Pcp2 – Purkinje cell protein 2, Mus musculus [P12660]

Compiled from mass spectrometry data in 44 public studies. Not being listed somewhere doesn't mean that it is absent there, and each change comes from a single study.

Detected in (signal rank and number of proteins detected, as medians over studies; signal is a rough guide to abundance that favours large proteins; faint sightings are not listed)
• cerebellum [rank 360 of 3000 (11 studies, middle half 160 to 420)]
• retina [rank 450 of 3100 (11 studies, middle half 420 to 1500)]
• Purkinje cells [rank 490 of 2600 (1 study)]
• neural retina [rank 1900 of 6200 (2 studies, 620 to 3100)]
• brain [rank 1900 of 5800 (17 studies, middle half 1400 to 3100)]
• liver [rank 7300 of 11000 (1 study)]

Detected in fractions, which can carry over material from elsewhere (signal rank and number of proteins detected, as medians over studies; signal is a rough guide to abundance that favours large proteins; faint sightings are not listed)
• brain, peptide fraction (molecular weight cut-off filtrate) [rank 150 of 680 (1 study)]
• cerebellum, synaptic membranes [rank 630 of 3000 (1 study)]

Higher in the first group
• 4 weeks vs 1 week of age, in brain of C57BL/6J mice: 7.1× (n=9)

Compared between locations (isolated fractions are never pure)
• isolated brain endothelial cells vs full brain tissue, in Mus musculus: quantified only in Full brain (n=4)
• cerebellum vs hippocampus, males, in Mus musculus synaptic membranes: quantified only in cerebellum male (n=4)
• kidney vs brain, in Mus musculus: 3.4× lower (n=2)
• liver vs brain, in Mus musculus: 2.6× lower (n=2)